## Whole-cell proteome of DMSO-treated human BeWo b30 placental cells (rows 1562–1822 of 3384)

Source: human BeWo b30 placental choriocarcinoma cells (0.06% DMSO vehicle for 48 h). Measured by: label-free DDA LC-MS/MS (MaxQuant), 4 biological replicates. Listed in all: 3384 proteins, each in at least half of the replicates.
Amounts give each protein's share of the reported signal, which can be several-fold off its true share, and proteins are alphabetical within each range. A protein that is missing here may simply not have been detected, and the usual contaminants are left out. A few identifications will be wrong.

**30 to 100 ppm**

| symbol | protein name |
| --- | --- |
| AAK1 | AP2-associated protein kinase 1 |
| AASDHPPT | L-aminoadipate-semialdehyde dehydrogenase-phosphopantetheinyl transferase |
| ADH5 | Alcohol dehydrogenase class-3 |
| AK3 | GTP:AMP phosphotransferase AK3, mitochondrial |
| AKAP8L | A-kinase anchor protein 8-like |
| ALDH4A1 | Delta-1-pyrroline-5-carboxylate dehydrogenase, mitochondrial |
| ARFGAP3 | ADP-ribosylation factor GTPase-activating protein 3 |
| ARHGAP17 | Rho GTPase-activating protein 17 |
| ARHGAP29 | Rho GTPase-activating protein 29 |
| ARPC1B | Actin-related protein 2/3 complex subunit 1B |
| ARPC3 | Actin-related protein 2/3 complex subunit 3 |
| ASCC3 | Activating signal cointegrator 1 complex subunit 3 |
| ASDURF | ASNSD1 upstream open reading frame protein |
| ASPSCR1 | Tether containing UBX domain for GLUT4 |
| ATP5MK | ATP synthase F(0) complex subunit k, mitochondrial |
| ATXN2 | Ataxin-2 |
| BACC1 | BPTF-associated chromatin complex component 1 |
| BET1 | BET1 homolog |
| BICD2 | Protein bicaudal D homolog 2 |
| BNIP1 | Vesicle transport protein SEC20 |
| C2orf49 | Ashwin |
| CAPZA2 | F-actin-capping protein subunit alpha-2 |
| CCNB1 | G2/mitotic-specific cyclin-B1 |
| CCP110 | Centriolar coiled-coil protein of 110 kDa |
| CD55 | Complement decay-accelerating factor |
| CDC34 | Ubiquitin-conjugating enzyme E2 R1 |
| CDK12 | Cyclin-dependent kinase 12 |
| CDKN2AIPNL | CDKN2AIP N-terminal-like protein |
| CEBPB | CCAAT/enhancer-binding protein beta |
| CEBPG | CCAAT/enhancer-binding protein gamma |
| CFDP1 | Craniofacial development protein 1 |
| CKAP2 | Cytoskeleton-associated protein 2 |
| CKB | Creatine kinase B-type |
| CNBP | CCHC-type zinc finger nucleic acid binding protein |
| COMMD3 | COMM domain-containing protein 3 |
| CRELD2 | Protein disulfide isomerase CRELD2 |
| CRYBG2 | Beta/gamma crystallin domain-containing protein 2 |
| CSNK2A1 | Casein kinase II subunit alpha |
| CTPS1 | CTP synthase 1 |
| CTSL | Procathepsin L |
| CTSV | Cathepsin L2 |
| CYB5R3 | NADH-cytochrome b5 reductase 3 |
| DAP | Death-associated protein 1 |
| DIABLO | Diablo IAP-binding mitochondrial protein |
| DMAC2L | ATP synthase subunit s, mitochondrial |
| DNAJC21 | DnaJ homolog subfamily C member 21 |
| DNASE2 | Deoxyribonuclease-2-alpha |
| DPF2 | Zinc finger protein ubi-d4 |
| DST | Dystonin |
| DYNLL1 | Dynein light chain 1, cytoplasmic |
| EDC3 | Enhancer of mRNA-decapping protein 3 |
| EIF2S1 | Eukaryotic translation initiation factor 2 subunit 1 |
| EIF3C | Eukaryotic translation initiation factor 3 subunit C |
| EP300 | Histone acetyltransferase p300 |
| EXOSC4 | Exosome complex component RRP41 |
| FAHD2A | Oxaloacetate tautomerase FAHD2A, mitochondrial |
| FAM32A | Protein FAM32A |
| FDPS | Farnesyl pyrophosphate synthase |
| FDXR | NADPH:adrenodoxin oxidoreductase, mitochondrial |
| FHL2 | Four and a half LIM domains protein 2 |
| FLNC | Filamin-C |
| FNBP4 | Formin-binding protein 4 |
| FOLR1 | Folate receptor alpha |
| GAPVD1 | GTPase-activating protein and VPS9 domain-containing protein 1 |
| GATAD2B | Transcriptional repressor p66-beta |
| GCLM | Glutamate--cysteine ligase regulatory subunit |
| GINS2 | DNA replication complex GINS protein PSF2 |
| GLUD1 | Glutamate dehydrogenase 1, mitochondrial |
| GNG5 | Guanine nucleotide-binding protein G(I)/G(S)/G(O) subunit gamma-5 |
| GOLM2 | Protein GOLM2 |
| GPATCH8 | G patch domain-containing protein 8 |
| GSKIP | GSK3B-interacting protein |
| GTF2B | Transcription initiation factor IIB |
| H2AC21 | Histone H2A type 2-B |
| HADHB | Trifunctional enzyme subunit beta, mitochondrial |
| HAGH | Hydroxyacylglutathione hydrolase, mitochondrial |
| HAX1 | HCLS1-associated protein X-1 |
| HIBCH | 3-hydroxyisobutyryl-CoA hydrolase, mitochondrial |
| HLA-B | HLA class I histocompatibility antigen, B alpha chain |
| HMBS | Porphobilinogen deaminase |
| HNRNPUL1 | Heterogeneous nuclear ribonucleoprotein U-like protein 1 |
| HOMER1 | Homer protein homolog 1 |
| HSPB6 | Heat shock protein beta-6 |
| HSPBP1 | Hsp70-binding protein 1 |
| IGSF3 | Immunoglobulin superfamily member 3 |
| IKBKG | NF-kappa-B essential modulator |
| ISCU | Iron-sulfur cluster assembly enzyme ISCU |
| ISOC1 | Isochorismatase domain-containing protein 1 |
| JAM3 | Junctional adhesion molecule C |
| JUND | Transcription factor JunD |
| KIAA1143 | Uncharacterized protein KIAA1143 |
| KIF22 | Kinesin-like protein KIF22 |
| KIF4A | Chromosome-associated kinesin KIF4A |
| KRI1 | Protein KRI1 homolog |
| LACTB2 | Endoribonuclease LACTB2 |
| LARS1 | Leucine--tRNA ligase, cytoplasmic |
| LETM1 | Mitochondrial proton/calcium exchanger protein |
| LIMD1 | LIM domain-containing protein 1 |
| LIN28A | Protein lin-28 homolog A |
| LLPH | Protein LLP homolog |
| LMO7 | LIM domain only protein 7 |
| LRRFIP2 | Leucine-rich repeat flightless-interacting protein 2 |
| LSM1 | U6 snRNA-associated Sm-like protein LSm1 |
| LSM12 | Protein LSM12 |
| LSM14A | Protein LSM14 homolog A |
| LSM14B | Protein LSM14 homolog B |
| LSR | Lipolysis-stimulated lipoprotein receptor |
| LTA4H | Leukotriene A-4 hydrolase |
| LTV1 | Protein LTV1 homolog |
| LZIC | Protein LZIC |
| MAP4K4 | Mitogen-activated protein kinase kinase kinase kinase 4 |
| MCM7 | DNA replication licensing factor MCM7 |
| MDN1 | Midasin |
| MED15 | Mediator of RNA polymerase II transcription subunit 15 |
| MED4 | Mediator of RNA polymerase II transcription subunit 4 |
| MGMT | Methylated-DNA--protein-cysteine methyltransferase |
| MIA2 | Melanoma inhibitory activity protein 2 |
| MRPL30 | Large ribosomal subunit protein uL30m |
| MRPL55 | Large ribosomal subunit protein mL55 |
| MRPS18B | Small ribosomal subunit protein mS40 |
| MRPS28 | Small ribosomal subunit protein bS1m |
| MTA2 | Metastasis-associated protein MTA2 |
| MYL9 | Myosin regulatory light polypeptide 9 |
| MYO5C | Unconventional myosin-Vc |
| NCBP3 | Nuclear cap-binding protein subunit 3 |
| NDC80 | Kinetochore protein NDC80 homolog |
| NDUFA2 | NADH dehydrogenase [ubiquinone] 1 alpha subcomplex subunit 2 |
| NDUFAF4 | NADH dehydrogenase [ubiquinone] 1 alpha subcomplex assembly factor 4 |
| NDUFS5 | NADH dehydrogenase [ubiquinone] iron-sulfur protein 5 |
| NDUFS8 | NADH dehydrogenase [ubiquinone] iron-sulfur protein 8, mitochondrial |
| NFYB | Nuclear transcription factor Y subunit beta |
| NGDN | Neuroguidin |
| NIFK | MKI67 FHA domain-interacting nucleolar phosphoprotein |
| NIT2 | Omega-amidase NIT2 |
| NOL7 | U3 small nucleolar RNA-associated protein NOL7 |
| NOMO1 | BOS complex subunit NOMO1 |
| NOP58 | Nucleolar protein 58 |
| NPM3 | Nucleoplasmin-3 |
| NQO2 |  |
| NRBP1 | Nuclear receptor-binding protein |
| NUP107 | Nuclear pore complex protein Nup107 |
| NUP35 | Nucleoporin NUP35 |
| OCLN | Occludin |
| OGFR | Opioid growth factor receptor |
| ORC2 | Origin recognition complex subunit 2 |
| OSBPL9 | Oxysterol-binding protein-related protein 9 |
| PARD6B | Partitioning defective 6 homolog beta |
| PCF11 | Pre-mRNA cleavage complex 2 protein Pcf11 |
| PCK2 | Phosphoenolpyruvate carboxykinase [GTP], mitochondrial |
| PDCD10 | Programmed cell death protein 10 |
| PEX14 | Peroxisomal membrane protein PEX14 |
| PHAX | Phosphorylated adapter RNA export protein |
| PHF3 | PHD finger protein 3 |
| PHRF1 | PHD and RING finger domain-containing protein 1 |
| PINX1 | PIN2/TERF1-interacting telomerase inhibitor 1 |
| PML | Protein PML |
| PMPCA | Mitochondrial-processing peptidase subunit alpha |
| PNP | Purine nucleoside phosphorylase |
| POFUT1 | GDP-fucose protein O-fucosyltransferase 1 |
| POLR2J3 | DNA-directed RNA polymerase II subunit RPB11-b2 |
| POLR2L | DNA-directed RNA polymerases I, II, and III subunit RPABC5 |
| PPHLN1 | Periphilin-1 |
| PPIF | Peptidyl-prolyl cis-trans isomerase F, mitochondrial |
| PPIG | Peptidyl-prolyl cis-trans isomerase G |
| PPL | Periplakin |
| PPP1R10 | Serine/threonine-protein phosphatase 1 regulatory subunit 10 |
| PPP1R2 | Protein phosphatase inhibitor 2 |
| PPP1R9B | Neurabin-2 |
| PPP6R1 | Serine/threonine-protein phosphatase 6 regulatory subunit 1 |
| PRC1 | Protein regulator of cytokinesis 1 |
| PRPF19 | Pre-mRNA-processing factor 19 |
| PRPF6 | Pre-mRNA-processing factor 6 |
| PRRC1 | Protein PRRC1 |
| PSMB4 | Proteasome subunit beta type-4 |
| QARS1 | Glutamine--tRNA ligase |
| RAB14 | Ras-related protein Rab-14 |
| RAB23 | Ras-related protein Rab-23 |
| RAB31 | Ras-related protein Rab-31 |
| RAB9A | Ras-related protein Rab-9A |
| RABEP1 | Rab GTPase-binding effector protein 1 |
| RABGGTB | Geranylgeranyl transferase type-2 subunit beta |
| RAMAC | RNA guanine-N7 methyltransferase activating subunit |
| RANBP3 | Ran-binding protein 3 |
| RAP1GDS1 | Rap1 GTPase-GDP dissociation stimulator 1 |
| RAP2C | Ras-related protein Rap-2c |
| RAPGEF1 | Rap guanine nucleotide exchange factor 1 |
| RBBP6 | E3 ubiquitin-protein ligase RBBP6 |
| RBM33 | RNA-binding protein 33 |
| RBPMS | RNA-binding protein with multiple splicing |
| RNF113A | E3 ubiquitin-protein ligase RNF113A |
| RNF2 | E3 ubiquitin-protein ligase RING2 |
| RNF40 | E3 ubiquitin-protein ligase BRE1B |
| RNPEP | Aminopeptidase B |
| ROCK2 | Rho-associated protein kinase 2 |
| RPL13 | Large ribosomal subunit protein eL13 |
| RPL18 | Large ribosomal subunit protein eL18 |
| RPL23 | Large ribosomal subunit protein uL14 |
| RPL27A | Large ribosomal subunit protein uL15 |
| RPL7A | Large ribosomal subunit protein eL8 |
| RPL8 | Large ribosomal subunit protein uL2 |
| RPN2 | Dolichyl-diphosphooligosaccharide--protein glycosyltransferase subunit 2 |
| RPS11 | Small ribosomal subunit protein uS17 |
| RPS29 | Small ribosomal subunit protein uS14 |
| RREB1 | Ras-responsive element-binding protein 1 |
| RRP36 | Ribosomal RNA processing protein 36 homolog |
| RSRC2 | Arginine/serine-rich coiled-coil protein 2 |
| RWDD4 | RWD domain-containing protein 4 |
| SAP130 | Histone deacetylase complex subunit SAP130 |
| SEC61G | Protein transport protein Sec61 subunit gamma |
| SEC63 | Translocation protein SEC63 homolog |
| SELENOM | Selenoprotein M |
| SEMA4C | Semaphorin-4C |
| SEPTIN8 | Septin-8 |
| SH3BGRL | Adapter SH3BGRL |
| SH3PXD2B | SH3 and PX domain-containing protein 2B |
| SIN3A | Paired amphipathic helix protein Sin3a |
| SLC7A5 | Large neutral amino acids transporter small subunit 1 |
| SLU7 | Pre-mRNA-splicing factor SLU7 |
| SMAP1 | Stromal membrane-associated protein 1 |
| SNRNP200 | U5 small nuclear ribonucleoprotein 200 kDa helicase |
| SP3 | Transcription factor Sp3 |
| SPC25 | Kinetochore protein Spc25 |
| SPTBN4 | Spectrin beta chain, non-erythrocytic 4 |
| STRBP | Spermatid perinuclear RNA-binding protein |
| STRN3 | Striatin-3 |
| STX4 | Syntaxin-4 |
| SUCLG1 | Succinate--CoA ligase [ADP/GDP-forming] subunit alpha, mitochondrial |
| SYF2 | Pre-mRNA-splicing factor SYF2 |
| SYNE2 | Nesprin-2 |
| TACC1 | Transforming acidic coiled-coil-containing protein 1 |
| TAF10 | Transcription initiation factor TFIID subunit 10 |
| TAF9 | Transcription initiation factor TFIID subunit 9 |
| TAPBP | Tapasin |
| TATDN1 | Deoxyribonuclease TATDN1 |
| TBCB | Tubulin-folding cofactor B |
| THYN1 | Thymocyte nuclear protein 1 |
| TIMM8A | Mitochondrial import inner membrane translocase subunit Tim8 A |
| TIPRL | TIP41-like protein |
| TMED2 | Transmembrane emp24 domain-containing protein 2 |
| TMED5 | Transmembrane emp24 domain-containing protein 5 |
| TMEM109 | Voltage-gated monoatomic cation channel TMEM109 |
| TMEM132D | Transmembrane protein 132D |
| TPMT | Thiopurine S-methyltransferase |
| TXNDC9 | Thioredoxin domain-containing protein 9 |
| UBE2R2 | Ubiquitin-conjugating enzyme E2 R2 |
| UCK2 | Uridine-cytidine kinase 2 |
| UQCRFS1 | Cytochrome b-c1 complex subunit Rieske, mitochondrial |
| USO1 | General vesicular transport factor p115 |
| USP15 | Ubiquitin carboxyl-terminal hydrolase 15 |
| UTRN | Utrophin |
| VPS35 | Vacuolar protein sorting-associated protein 35 |
| WIZ | Protein Wiz |
| WTAP | Pre-mRNA-splicing regulator WTAP |
| YME1L1 | ATP-dependent zinc metalloprotease YME1L1 |
| YRDC | Threonylcarbamoyl-AMP synthase |
| YTHDF1 | YTH domain-containing family protein 1 |
| YTHDF3 | YTH domain-containing family protein 3 |
| YY1 | Transcriptional repressor protein YY1 |
| ZC3H8 | Zinc finger CCCH domain-containing protein 8 |
| ZNF217 | Zinc finger protein 217 |
| ZNF830 | Zinc finger protein 830 |